# malX – PTS system maltose-specific EIICB component in Escherichia coli

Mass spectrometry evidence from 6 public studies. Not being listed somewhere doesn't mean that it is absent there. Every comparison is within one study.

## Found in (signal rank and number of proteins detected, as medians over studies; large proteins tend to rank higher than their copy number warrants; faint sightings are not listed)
• cultured cells [no. 1700 of 2500 (3 studies, 970 to 1900)]
• cultured cells (Escherichia coli with Escherichia virus T7) [no. 1900 of 2700 (1 study)]

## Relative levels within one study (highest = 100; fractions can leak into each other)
• fractions of cultured cells: membrane vesicles, gradient fraction 4 100, membrane vesicles, gradient fraction 3 92, membrane vesicles, gradient fraction 5 84, membrane vesicles, gradient fraction 6 69, down to membrane vesicles 42

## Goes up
• TMN vs water control — biofilms of Escherichia coli strain Ec223 — 2.8-fold (n=4)